**Cbwd1 – COBW domain-containing protein 1, Rattus norvegicus**

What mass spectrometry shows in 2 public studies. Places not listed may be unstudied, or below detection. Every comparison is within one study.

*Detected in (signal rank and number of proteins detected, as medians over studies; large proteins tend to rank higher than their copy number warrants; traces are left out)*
spermatids [no. 520 of 4200 (1 study)]
spermatocytes [no. 660 of 4300 (1 study)]
Sertoli cells [no. 740 of 4400 (1 study)]
neurointermediate lobe of pituitary [no. 4000 of 7000 (1 study)]